== PE O-40:4 ==

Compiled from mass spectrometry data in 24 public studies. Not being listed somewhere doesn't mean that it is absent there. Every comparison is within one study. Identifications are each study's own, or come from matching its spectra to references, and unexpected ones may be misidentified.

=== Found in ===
- liver (Mus musculus)	4 studies
- blood plasma (Homo sapiens)	3 studies
- cerebral cortex (Mus musculus)	2 studies
- blood plasma (Rattus norvegicus)	2 studies
- duodenum (Canis lupus familiaris)	1 study
- ileum (Canis lupus familiaris)	1 study
- colon (Canis lupus familiaris)	1 study
- rectum (Canis lupus familiaris)	1 study
- kidney (Homo sapiens)	1 study
- K562 cells (Homo sapiens)	1 study
- iPSC-derived cardiomyocytes (Homo sapiens)	1 study
- liver (Homo sapiens)	1 study
- brain organoids (Homo sapiens)	1 study
- MIA PaCa-2 cells (Homo sapiens)	1 study
- frontal cortex (Homo sapiens)	1 study
- RCC4 cells (Homo sapiens)	1 study
- small intestine (Mus musculus)	1 study
- testis (Mus musculus)	1 study
- proximal small intestine (Mus musculus)	1 study
- peritoneal macrophages (Mus musculus)	1 study
- bone marrow-derived macrophages (Mus musculus)	1 study
- epididymal adipose tissue (Mus musculus)	1 study
- skeletal muscle (Mus musculus)	1 study
- hippocampus (Mus musculus)	1 study
- hypothalamus (Mus musculus)	1 study
- medulla (Mus musculus)	1 study
- midbrain (Mus musculus)	1 study
- olfactory bulb (Mus musculus)	1 study
- pons (Mus musculus)	1 study
- thalamus (Mus musculus)	1 study
- basal ganglia (Mus musculus)	1 study
- brain (Mus musculus)	1 study
- spinal cord (Mus musculus)	1 study
- blood serum (Mus musculus)	1 study
- blood plasma (Mus musculus)	1 study
- blood serum (Rattus norvegicus)	1 study
- hippocampus (Rattus norvegicus)	1 study
- heart (Rattus norvegicus)	1 study
- lung (Rattus norvegicus)	1 study
- liver (Rattus norvegicus)	1 study

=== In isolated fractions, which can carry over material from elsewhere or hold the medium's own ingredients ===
- frontal cortex, extracellular vesicles (Homo sapiens)	1 study

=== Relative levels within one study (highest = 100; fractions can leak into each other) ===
- Mus musculus: hypothalamus 100, basal ganglia 41, midbrain 40, pons 29, down to cerebellum 3

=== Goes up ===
- blood plasma of rats fed a high-fat diet vs blood plasma of rats fed a low-fat control diet | high-fat diet vs low-fat control diet, before meal | 3.9× (n=10)
- blood plasma of rats fed a high-fat diet vs blood plasma of rats fed a low-fat control diet | high-fat diet vs low-fat control diet, after meal | 3.9× (n=10)
- serum of Plp1-iCKO-Myrf mice | Sob-AM2 chow vs control chow in Cre-positive mice, 18 weeks after tamoxifen | 1.6× (n=8)
- liver of adult male C57BL/6JRcc mice | high-fat diet vs control diet after lactation, control diet from mother and during lactation | 2× (n=3)
- testis of 8-10 week old male C57BL/6J mice | Fads2 knockout vs wild type | 2.8× (n=3)

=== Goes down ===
- spinal cord of Plp1-iCKO-Myrf mice | Cre-positive (Myrf loss) vs Cre-negative, 12 weeks after tamoxifen | 1.6× (n=5)
- spinal cord of Plp1-iCKO-Myrf mice | Cre-positive (Myrf loss) vs Cre-negative, 18 weeks after tamoxifen | 2.1× (n=8)
- spinal cord of Plp1-iCKO-Myrf mice | Cre-positive (Myrf loss) vs Cre-negative, 24 weeks after tamoxifen | 2× (n=3)

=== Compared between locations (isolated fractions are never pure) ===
- brain regions of 92-week-old wild-type C57BL/6N mice | cerebellum vs cerebral cortex | 11× lower (n=16)